== DKFZp686O15119, glutaminase in Homo sapiens ==

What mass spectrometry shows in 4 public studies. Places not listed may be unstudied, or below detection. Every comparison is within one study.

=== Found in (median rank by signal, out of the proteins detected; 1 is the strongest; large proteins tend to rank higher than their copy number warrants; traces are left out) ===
• T24 cells | no. 2600 of 5700 (1 study)
• MOLM-13 cells | no. 2300 of 3800 (1 study)
• HL-60 cells | no. 2400 of 3800 (1 study)
• gingival fibroblasts (Homo sapiens with Human alphaherpesvirus 1) | no. 3000 of 5200 (1 study)
• TIG-3 cells | no. 4400 of 6700 (1 study)